== RBM12B – RNA binding motif protein 12B in Sus scrofa [A0A287BFR0] ==

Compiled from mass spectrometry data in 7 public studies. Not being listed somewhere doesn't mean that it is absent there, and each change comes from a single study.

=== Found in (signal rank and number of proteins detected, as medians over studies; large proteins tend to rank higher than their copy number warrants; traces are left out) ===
  caudate nucleus	no. 1100 of 5100 (1 study)
  granulosa cells	no. 1300 of 3700 (2 studies, 1000 to 1600)
  anterior pituitary cells	no. 2000 of 6400 (1 study)
  endometrium	no. 2600 of 5100 (1 study)
  pancreatic ductal organoids	no. 4200 of 8300 (1 study)
  pancreas	no. 4500 of 6900 (1 study)